**Zea mays ZEAMMB73_Zm00001d050917 – Glycerophosphodiester phosphodiesterase GDPDL3 [C0PGU8]**

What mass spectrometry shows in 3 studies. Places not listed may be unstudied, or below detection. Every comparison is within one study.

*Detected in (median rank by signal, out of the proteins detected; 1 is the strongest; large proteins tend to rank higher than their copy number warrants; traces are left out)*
root (Zea mays with Herbaspirillum seropedicae); no. 470 of 1000 (1 study)
leaf; no. 640 of 1700 (1 study)
root; no. 790 of 2200 (1 study)

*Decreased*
water stress vs well-watered — leaves of drought-sensitive popcorn inbred line L61 (Zea mays var. everta) — 1.7x (n=3)